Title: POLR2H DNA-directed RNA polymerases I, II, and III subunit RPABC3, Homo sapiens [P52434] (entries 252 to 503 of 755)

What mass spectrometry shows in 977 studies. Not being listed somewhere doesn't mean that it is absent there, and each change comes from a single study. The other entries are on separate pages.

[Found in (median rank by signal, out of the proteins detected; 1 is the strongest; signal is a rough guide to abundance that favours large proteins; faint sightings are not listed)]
  PC-3 and PC-3M cells; #1400 of 2600 (1 study)
  iPSC-derived cardiomyocytes; #2100 of 6200 (5 studies, 2100 to 3700)
  H1688 cells; #1200 of 2200 (1 study)
  amniotic fluid cells; #1400 of 2700 (1 study)
  TEX cells; #2200 of 6800 (1 study)
  A549 cells (Homo sapiens with Human adenovirus C serotype 5); #2000 of 5600 (1 study)
  Huh7 cells (Homo sapiens with Poliovirus); #1100 of 1800 (1 study)
  293T cells; #2000 of 5400 (2 studies, 1800 to 2100)
  GAMG cells; #2200 of 7000 (2 studies, 1600 to 2900)
  Hep3B2.1-7 cells; #2200 of 6600 (1 study)
  RPMI-8226 cells; #2100 of 6200 (2 studies, 1200 to 3000)
  A673 cells; #2100 of 5900 (2 studies, 1700 to 2400)
  SW480 and SW620 cells; #1600 of 3700 (1 study)
  pancreatic cancer cells; #2100 of 6300 (3 studies, 1700 to 2500)
  iPSC-derived cardioids; #1800 of 4600 (1 study)
  AC16 cells; #2200 of 6500 (2 studies, 1900 to 2400)
  medulloblastoma; #2400 of 7700 (2 studies, 1800 to 2900)
  umbilical cord blood; #1300 of 2200 (1 study)
  RS4;11 cells; #2100 of 5800 (1 study)
  MM6 cells; #2100 of 5900 (1 study)
  T47D cells; #1800 of 4300 (8 studies, middle half 1500 to 2200)
  T24 cells; #1800 of 4400 (4 studies, 1300 to 2900)
  U2OS cells; #2000 of 5400 (17 studies, middle half 1300 to 3000)
  ES-2 cells; #1900 of 4800 (1 study)
  LNCaP cells; #2100 of 6000 (7 studies, 1000 to 3400)
  CaOV3 cells; #2000 of 5000 (1 study)
  OVCAR-3 cells; #2400 of 7300 (3 studies, 1400 to 2400)
  CD4+CCR6+ T cells; #2000 of 5000 (1 study)
  HGEK-16 gingival keratinocytes; #1500 of 3100 (1 study)
  KBM-7 cells; #2400 of 7500 (1 study)
  A431/CCKBR cells; #1700 of 3500 (1 study)
  KYSE-270 cells; #2500 of 8300 (1 study)
  BxPC-3 cells; #1400 of 2400 (1 study)
  HFF-1 cells (Homo sapiens with Human betaherpesvirus 5); #2000 of 5100 (1 study)
  iPSC-derived myoblasts; #2100 of 5700 (1 study)
  SKM-1 cells; #2200 of 6000 (1 study)
  HBLAK cells; #1400 of 2400 (1 study)
  enteroids; #2200 of 6300 (1 study)
  ERα-CALUX cells; #1900 of 4700 (1 study)
  OMM2.3 cells; #1600 of 3300 (1 study)
  cardiac organoids; #2300 of 6600 (1 study)
  GP2d cells; #2200 of 6200 (1 study)
  Huh7 cells (Homo sapiens with MERS coronavirus); #2300 of 6900 (1 study)
  RKO cells; #2000 of 5200 (9 studies, middle half 1700 to 2500)
  iPSC-derived dopaminergic neurons; #2700 of 8800 (1 study)
  SK-N-SH cells; #1600 of 3300 (1 study)
  H1299 cells; #2500 of 7500 (2 studies, 2200 to 2700)
  DU145 cells; #2300 of 6200 (2 studies, 2000 to 2500)
  CuFi-5 cells; #1700 of 3700 (1 study)
  BT-549 cells; #2200 of 5900 (4 studies, 1600 to 3400)
  Caco-2 cells; #2100 of 5200 (5 studies, 1600 to 2200)
  neural stem cells; #2600 of 8400 (2 studies, 2000 to 3300)
  AMO-1 cells; #2100 of 5300 (1 study)
  HPDE cells; #1500 of 2500 (1 study)
  iPSC-derived midbrain dopaminergic neurons; #2400 of 6800 (2 studies, 2200 to 2600)
  bronchoalveolar lavage fluid; #1200 of 1800 (1 study)
  umbilical vein endothelial cells; #2200 of 5600 (4 studies, 1200 to 3400)
  UMRC-2 cells; #1400 of 2400 (1 study)
  QH cells; #1700 of 3500 (1 study)
  NIH:OVCAR-3 cells; #2100 of 4900 (1 study)
  bone marrow leukemic blasts; #1400 of 2200 (1 study)
  THP-1 cells; #2100 of 5000 (14 studies, middle half 1600 to 2400)
  heart; #1500 of 2800 (1 study)
  RERF-LC-KJ cells; #1700 of 3300 (1 study)
  teratoma; #1700 of 3400 (1 study)
  NBL-S cells; #1800 of 3900 (1 study)
  SQ20B cells; #1700 of 3200 (1 study)
  N/TERT-1 keratinocytes; #2400 of 6900 (1 study)
  monocyte-derived mature dendritic cells (Homo sapiens with Human alphaherpesvirus 2); #1800 of 3900 (1 study)
  SK-MEL-28 cells; #2500 of 7000 (2 studies, 1700 to 3300)
  PEO1 cells; #2400 of 6300 (1 study)
  SK-N-SH cells (Homo sapiens with Japanese encephalitis virus); #1700 of 3200 (1 study)
  1321N1 cells; #3100 of 11000 (1 study)
  CD8+ T cell clones; #1600 of 2800 (1 study)
  MDA-MB-231 cells; #2100 of 4700 (32 studies, middle half 1600 to 2600)
  Huh7 cells (Homo sapiens with Severe acute respiratory syndrome coronavirus 2); #2300 of 5900 (2 studies, 2200 to 2400)
  CD8+ T cells; #1600 of 2800 (2 studies, 1500 to 1600)
  NUGC cells; #1400 of 2200 (1 study)
  bronchial epithelial cells (Homo sapiens with Severe acute respiratory syndrome coronavirus 2); #2200 of 5400 (1 study)
  cervical squamous cell carcinoma cells; #2400 of 6300 (1 study)
  colon goblet cells; #2500 of 6800 (1 study)
  microglia; #2600 of 7200 (1 study)
  peripheral blood mononuclear cells; #2400 of 6100 (4 studies, 2000 to 4100)
  hTERT RPE-1 cells; #2600 of 7100 (3 studies, 1800 to 4800)
  CFPAC-1 cells; #1400 of 2100 (1 study)
  HUVEC; #2600 of 7300 (4 studies, 2200 to 3000)
  mammary epithelial and breast cancer cell lines; #2000 of 4300 (1 study)
  skin fibroblasts; #1900 of 4000 (4 studies, 1300 to 2800)
  HBEC3-KT cells; #2100 of 4600 (1 study)
  SK-BR-3 cells; #2000 of 4500 (2 studies, 830 to 3200)
  cholangiocytes; #2600 of 7500 (1 study)
  OMM2.5 cells; #1800 of 3400 (1 study)
  breast cell lines; #1500 of 2300 (1 study)
  SW1710 cells; #1500 of 2500 (1 study)
  MKN cells; #1400 of 2200 (1 study)
  frontal lobe; #1700 of 3000 (1 study)
  OV231 cells; #2600 of 7200 (1 study)
  cerebral organoids; #2400 of 6100 (6 studies, 1500 to 3400)
  JHOC-5 cells; #2500 of 6900 (2 studies, 2400 to 2700)
  lymphoblastoid cells; #1800 of 3600 (2 studies, 1600 to 2100)
  LS1034 cells; #2700 of 7900 (1 study)
  SK-N-SH cells (Homo sapiens with West Nile virus); #1700 of 3200 (1 study)
  OECM-1 cells; #2500 of 6700 (1 study)
  podocytes; #1500 of 2400 (1 study)
  OVSAHO cells; #2200 of 5000 (1 study)
  SNU-387 cells; #2400 of 6300 (2 studies, 2100 to 2800)
  2102Ep cells; #1700 of 3200 (1 study)
  TT cells; #2800 of 8100 (1 study)
  mammary xenograft tumor (Homo sapiens with Mus musculus); #2800 of 8100 (1 study)
  rectal cancer; #2000 of 4000 (1 study)
  A549 cells (Homo sapiens with Severe acute respiratory syndrome coronavirus 2); #1800 of 3600 (3 studies, 1300 to 3100)
  kidney organoids; #1900 of 3800 (2 studies, 1500 to 2400)
  transplanted colon organoids; #2100 of 4700 (1 study)
  HepG2 cells; #2400 of 6000 (20 studies, middle half 2000 to 2600)
  OVCAR-8 cells; #2400 of 6000 (3 studies, 860 to 3100)
  lentoid bodies; #2900 of 8700 (1 study)
  Caco-2 cells (Homo sapiens with Severe acute respiratory syndrome coronavirus 2); #2300 of 5200 (3 studies, 2200 to 2700)
  glioblastoma stem cells; #1800 of 3400 (1 study)
  cultured adipocytes; #2400 of 6000 (1 study)
  A549 cells; #2500 of 6500 (24 studies, middle half 1900 to 3200)
  MUTZ-3 cells; #2000 of 4200 (1 study)
  colon; #2100 of 4400 (3 studies, 2000 to 3200)
  ovarian tumor; #2700 of 7300 (3 studies, 2000 to 2900)
  breast tumor; #2100 of 4400 (4 studies, 1700 to 2700)
  Panc-1 cells; #2400 of 5900 (7 studies, 1300 to 3100)
  diffuse intrinsic pontine glioma cells; #1800 of 3300 (1 study)
  cortical neurons; #1500 of 2200 (1 study)
  bone marrow plasma cells; #2200 of 4900 (2 studies, 1900 to 2500)
  coronary artery endothelial cells; #2200 of 4800 (2 studies, 1700 to 2700)
  tumor pericytes; #2400 of 5600 (1 study)
  786-O cells; #1500 of 2200 (1 study)
  granulosa cells; #2300 of 5200 (2 studies, 2200 to 2400)
  AML cells; #2400 of 5800 (4 studies, 1800 to 3800)
  LGG275 astrocytoma cells; #2300 of 5300 (1 study)
  induced hepatocytes; #2400 of 5900 (1 study)
  dermal fibroblasts; #2500 of 6100 (4 studies, 1600 to 3500)
  SK-HEP-1 cells; #1900 of 3600 (1 study)
  neutrophils; #2000 of 3900 (2 studies)
  PeTa cells; #1900 of 3700 (1 study)
  monocyte-derived mature dendritic cells; #2000 of 3900 (1 study)
  N/TERT keratinocytes; #2200 of 4700 (1 study)
  hepatocytes; #2200 of 4800 (4 studies, 2000 to 2700)
  bronchial epithelial cells (Homo sapiens with Severe acute respiratory syndrome-related coronavirus); #2400 of 5400 (1 study)
  BT-20 cells; #2500 of 6000 (2 studies, 1600 to 3400)
  iPSC-derived neurons; #2700 of 6800 (6 studies, 1900 to 3200)
  IMR-32 cells; #1800 of 3200 (1 study)
  Huh7 cells (Homo sapiens with SARS coronavirus); #2600 of 6500 (1 study)
  synovial fibroblasts; #2500 of 6000 (1 study)
  Hs 578T cells; #2500 of 5600 (2 studies, 2200 to 2700)
  embryoid bodies; #2800 of 7200 (1 study)
  pancreatic duct-like organoids; #2400 of 5200 (2 studies, 1700 to 3000)
  A549-hACE2 cells (Homo sapiens with Severe acute respiratory syndrome coronavirus 2); #2700 of 6700 (1 study)
  DKFZ-BT40 cells; #2500 of 5600 (1 study)
  HFF-1 cells; #2400 of 5400 (3 studies, 2100 to 4400)
  Capan-2 cells; #1600 of 2400 (3 studies, 1500 to 1900)
  fibroblasts; #2800 of 7300 (3 studies, 2400 to 4700)
  A549-ACE2 cells; #2500 of 5700 (3 studies, 1400 to 3900)
  LX-2 cells; #2800 of 7300 (2 studies, 2800 to 2900)
  tonsil; #2300 of 5000 (1 study)
  iPSC-derived endothelial cells; #2700 of 6700 (1 study)
  B cells; #2300 of 4900 (2 studies, 730 to 3900)
  high-grade glioma; #1600 of 2300 (1 study)
  A549-hACE2 cells; #2700 of 6700 (1 study)
  iPSC-derived neuronal cells; #2900 of 7600 (1 study)
  bone marrow mesenchymal stromal cells; #2600 of 5800 (1 study)
  HK-2 cells; #2300 of 4600 (2 studies, 2100 to 2500)
  BJ-5ta cells; #2700 of 6400 (1 study)
  myotubes; #2300 of 4800 (1 study)
  SiHa cells (Homo sapiens with Human papillomavirus type 16); #2100 of 3900 (1 study)
  lung; #3200 of 8800 (3 studies, 2100 to 3300)
  bone marrow stromal stem cells; #2000 of 3700 (1 study)
  cortical plate; #1700 of 2600 (1 study)
  iPS cells; #2100 of 3800 (4 studies, 1700 to 2600)
  HCT-15 cells; #2600 of 5900 (2 studies, 2300 to 2900)
  monocyte-derived macrophages; #2600 of 5800 (5 studies, 2100 to 3500)
  meibomian gland carcinoma cells; #2100 of 3800 (1 study)
  NCI-H23 cells; #2500 of 5400 (2 studies, 1300 to 3800)
  MDA-MB-468 cells; #2800 of 6700 (3 studies, 1500 to 2900)
  OE19 cells; #2000 of 3200 (1 study)
  A-498 cells; #2500 of 5300 (2 studies, 1300 to 3700)
  cortical organoids; #2200 of 4100 (2 studies, 1700 to 2700)
  A549-ACE2 cells (Homo sapiens with Severe acute respiratory syndrome coronavirus 2); #2600 of 5700 (3 studies, 1500 to 3900)
  ovarian clear cell carcinoma cells; #2700 of 6100 (1 study)
  DKFZ-BT66 cells; #2600 of 5700 (1 study)
  exocrine pancreas; #2600 of 5800 (2 studies, 1700 to 3600)
  intrahepatic cholangiocarcinoma cell lines; #1800 of 2700 (1 study)
  retinal pigment epithelium; #2900 of 7100 (1 study)
  SW1463 cells; #3200 of 8600 (1 study)
  midbrain organoids; #2800 of 6300 (1 study)
  organotypic epidermis; #2900 of 6700 (1 study)
  cardiac endothelial cells; #3200 of 8400 (1 study)
  SK-OV-3 cells; #2400 of 4900 (2 studies, 1800 to 3100)
  sperm; #2500 of 5000 (4 studies, 2400 to 5200)
  stratum corneum; #2100 of 3500 (1 study)
  chronic lymphocytic leukemia cells; #2200 of 4000 (2 studies, 2100 to 2400)
  bronchial epithelial cells; #2600 of 5500 (1 study)
  ventricular zone; #1800 of 2600 (1 study)
  pancreatic cancer cell lines; #2100 of 3500 (1 study)
  HSMM-C3 cells; #2300 of 4100 (1 study)
  mesangial cells; #2900 of 6800 (1 study)
  urothelial tumor cells; #2200 of 3700 (1 study)
  macrophages; #2200 of 3900 (1 study)
  colon mucosa; #2400 of 4600 (2 studies, 2300 to 2600)
  differentiated neural progenitor cells; #2800 of 5900 (1 study)
  KM12L4a cells; #2700 of 5600 (1 study)
  placenta barrier model; #3000 of 7000 (1 study)
  H4 cells; #2600 of 5100 (1 study)
  gastric cancer cell lines; #3100 of 7500 (1 study)
  brain microvascular endothelial cells; #2500 of 4700 (4 studies, 2300 to 2700)
  conventional CD4+ T cells; #2000 of 3000 (1 study)
  regulatory T cells; #2000 of 3100 (1 study)
  NCI-H660 cells; #3600 of 9500 (1 study)
  stem cell-derived cerebral organoids; #2700 of 5600 (1 study)
  RH36 cells; #2400 of 4300 (1 study)
  MCF7-TR cells; #2100 of 3100 (1 study)
  nasal epithelium ALI culture; #2400 of 4300 (1 study)
  HSC-6 cells; #2100 of 3200 (1 study)
  iPSC-derived microglia; #3000 of 6700 (2 studies, 2300 to 3800)
  WM239A cells; #3100 of 7200 (1 study)
  skin organoid epidermis; #3100 of 7100 (1 study)
  bladder cancer cell lines; #2600 of 4900 (1 study)
  cytotrophoblast progenitor cells; #2000 of 2900 (1 study)
  intermediate monocytes; #2400 of 4100 (1 study)
  endothelial cells; #2400 of 4300 (1 study)
  BT40 cells; #2500 of 4600 (1 study)
  iPSC-derived astrocytes; #3100 of 6800 (4 studies, 2400 to 3600)
  KMS-34 cells; #2600 of 4700 (1 study)
  bile duct; #2500 of 4600 (1 study)
  aortic endothelial cells; #2900 of 6100 (2 studies, 2600 to 3300)
  HK-2 cells (Homo sapiens with Severe acute respiratory syndrome coronavirus 2); #2500 of 4300 (1 study)
  AsPC-1 cells; #2700 of 5300 (2 studies, 1500 to 4000)
  ARPE-19 cells; #3000 of 6600 (2 studies, 2800 to 3300)
  C-28/I2 cells; #2300 of 3800 (1 study)
  A549-ACE2 cells (Homo sapiens with Severe acute respiratory syndrome-related coronavirus); #2800 of 5700 (1 study)
  nasal epithelium ALI culture (Homo sapiens with Severe acute respiratory syndrome coronavirus 2); #2500 of 4300 (1 study)
  LM3 cells; #2700 of 5300 (1 study)
  BeWo b30 cells; #2400 of 4000 (1 study)
  LM2 cells; #3300 of 7400 (1 study)
  foreskin fibroblasts; #3300 of 7200 (1 study)
  brain endothelial cells; #3500 of 8500 (1 study)
  MKL-1 cells (Homo sapiens with Merkel cell polyomavirus); #2400 of 3900 (1 study)
  HFFF-TERT fibroblasts (Homo sapiens with Vaccinia virus); #3300 of 7200 (1 study)
  H226 cells; #2200 of 3100 (1 study)
  craniopharyngioma; #2300 of 3600 (1 study)
  EA.hy926 cells; #3500 of 7900 (2 studies, 3400 to 3500)
  colorectal tumor; #2500 of 4000 (3 studies, 2000 to 2700)
  lung tumor; #3000 of 5700 (4 studies, 1600 to 4600)
  hepatocyte spheroids; #2200 of 3200 (1 study)
  SU.86.86 cells; #3500 of 7900 (1 study)
  HFFF-TERT fibroblasts; #3300 of 7000 (1 study)
  stem cell-derived cardiomyocyte aggregates; #2500 of 4000 (1 study)
  SCC61 cells; #2300 of 3300 (1 study)